hisS (Histidine--tRNA ligase), Helicobacter pylori

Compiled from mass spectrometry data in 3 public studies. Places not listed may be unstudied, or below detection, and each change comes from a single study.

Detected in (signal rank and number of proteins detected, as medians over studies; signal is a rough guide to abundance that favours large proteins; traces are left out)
cultured cells: rank 310 of 1100 (3 studies, 260 to 400)

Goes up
shaving supernatant of live Helicobacter pylori strain J99 cells; trypsin shaving vs no trypsin, 20 min, unfixed cells: 1.9× (n=4)
shaving supernatant of live Helicobacter pylori strain J99 cells; trypsin shaving vs no trypsin, 30 min, unfixed cells: 2.5× (n=4)